Title: Plasma lipids of rats at baseline in an obese rat model of breast cancer [1-256 of 513]

Plasma was taken at day 0 from rats in an obese rat model of breast cancer, before weight loss, in parallel with a human weight-loss trial. Lipids were profiled by reversed-phase LC-MS in positive ion mode and named by class plus total fatty-chain carbons and double bonds.

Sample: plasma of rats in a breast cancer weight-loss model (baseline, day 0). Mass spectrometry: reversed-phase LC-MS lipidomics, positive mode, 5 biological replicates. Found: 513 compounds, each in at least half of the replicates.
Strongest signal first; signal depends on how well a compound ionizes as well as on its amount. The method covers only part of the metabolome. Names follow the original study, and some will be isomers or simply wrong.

1. LPC 18:0
2. PC 38:4
3. LPC 16:0
4. PC 34:2
5. PC 36:2
6. LPC 20:4
7. PC 40:6
8. PC 38:6
9. PC 34:0
10. SM 35:1
11. LPC 18:2
12. SM 34:1
13. PC 40:5
14. LPC 17:0
15. LPC 18:1
16. PC 34:1
17. SM 42:1
18. PC 38:3
19. CE 20:4
20. SM 42:2
21. TG 56:6
22. TG 56:7
23. PC 36:1
24. PC 40:4
25. DG 34:1
26. TG 51:0
27. SM 41:1
28. TG 56:8
29. TG 58:10
30. PC 32:0
31. SM 36:2
32. TG 52:5
33. TG 58:9
34. SM 36:1
35. SM 40:1
36. LPC 22:6
37. SM 40:2
38. PC 40:8
39. TG 58:8
40. TG 52:1
41. TG 50:1
42. PC 37:4
43. TG 54:2
44. TG 50:3
45. SM 34:2
46. LPC 22:5
47. CE 22:4
48. TG 54:7
49. LPC P-18:0
50. TG 52:3
51. PC 34:3
52. CE 18:2
53. TG 60:11
54. TG 56:4
55. TG 54:6
56. TG 58:7
57. TG 48:1
58. PC 40:7
59. SM 41:2
60. SM 34:0
61. LPC 19:0
62. TG 52:4
63. TG 50:4
64. LPC 20:3
65. SM 38:1
66. TG 60:10
67. LPE 18:0
68. PC 35:2
69. TG 54:3
70. PC 36:0
71. SM 43:1
72. TG 56:9
73. PC 39:4
74. LPC 16:1
75. LPC 22:4
76. PC 33:2
77. DG 36:4
78. DG 38:6
79. TG 60:12
80. PE P-38:4
81. PC 38:2
82. TG 56:3
83. TG 52:6
84. CE 22:6
85. PE 38:4
86. CE 20:3
87. TG 50:0
88. LPC 20:1
89. TG 56:5
90. PC 30:0
91. PS 34:0
92. TG 54:1
93. LPC 20:5
94. TG 58:6
95. PC 40:3
96. MG 17:0
97. PC 35:4
98. SM 35:0
99. SM 42:4
100. LPC 20:0
101. TG 48:3
102. LPC 15:0
103. TG 46:1
104. PC 42:9
105. PC 40:9
106. TG 60:9
107. PC 42:8
108. PC 32:2
109. SM 33:1
110. LPC 20:2
111. CE 22:5
112. PC 37:2
113. SM 38:2
114. TG 51:2
115. TG 58:11
116. TG 52:0
117. TG 51:3
118. PC 38:5
119. PC 39:6
120. PE P-36:4
121. SM 39:1
122. TG 53:4
123. TG 46:2
124. PC 34:4
125. TG 60:8
126. LPC 14:0
127. TG 56:2
128. CE 18:1
129. TG 53:3
130. LPE 16:0
131. PE P-38:5
132. SM 43:2
133. TG 53:2
134. SM 36:0
135. TG 58:5
136. PC 38:7
137. DG 38:5
138. PC 42:10
139. TG 51:4
140. SM 40:0
141. SM 32:1
142. TG 62:13
143. TG 54:8
144. PC 42:6
145. DG 34:2
146. TG 50:2
147. TG 53:1
148. PE P-38:6
149. PC 33:1
150. TG 58:3
151. PE P-38:3
152. TG 51:1
153. PC 38:8
154. TG 50:5
155. TG 62:12
156. PC P-36:3
157. TG 58:2
158. TG 58:4
159. LPC 24:0
160. PE 36:3
161. PE 38:6
162. LPE 20:4
163. TG 56:1
164. TG 55:6
165. LPC 18:3
166. PC 36:4
167. PC 39:5
168. PC 42:11
169. PE 36:4
170. PC 35:1
171. DG 36:3
172. TG 42:0
173. TG 49:2
174. LPC 22:0
175. TG 55:5
176. TG 53:6
177. PC 31:0
178. PC 41:5
179. PE 36:2
180. PE 34:2
181. TG 60:3
182. PE P-40:6
183. PC 36:6
184. PC 41:6
185. PE P-40:5
186. TG 53:5
187. DG 40:7
188. DG 36:2
189. TG 60:4
190. TG 51:5
191. PC 35:0
192. PE P-40:4
193. PC 37:5
194. TG 60:5
195. SM 42:0
196. TG 49:1
197. SM 44:2
198. PC 33:0
199. TG 55:4
200. TG 46:3
201. PS 36:1
202. TG 62:11
203. SM 40:4
204. SM 38:0
205. TG 58:1
206. TG 60:2
207. TG 55:2
208. SM 44:1
209. SM 37:1
210. PC P-38:3
211. PC 35:3
212. TG 60:7
213. TG 52:7
214. PC 42:5
215. TG 44:2
216. TG 44:1
217. DG 40:8
218. TG 49:0
219. TG 55:3
220. TG 62:14
221. CE 17:0
222. SM 38:4
223. CE 16:0
224. PE 40:6
225. LPE 18:1
226. TG 57:2
227. PC 37:6
228. TG 53:0
229. PC 39:7
230. LPE 18:2
231. DG 32:0
232. TG 55:1
233. PC 38:1
234. PC 34:5
235. PE 40:4
236. LPC P-20:0
237. DG 36:5
238. DG 40:6
239. TG 62:5
240. PC 39:3
241. TG 60:6
242. PC 21:0
243. PE P-36:3
244. TG 62:10
245. PE 38:3
246. LPC 24:1
247. CE 20:5
248. PE 36:1
249. PC 32:1
250. LPC 17:1
251. LPC 23:0
252. TG 62:6
253. PC 42:7
254. TG 49:3
255. PC 40:2
256. TG 55:7

Lysophosphatidylcholines LPC 18:0 and LPC 16:0 and the arachidonate-containing PC 38:4 are among the strongest signals, a pattern typical of rat plasma, which is rich in lysophospholipids and arachidonoyl phospholipids.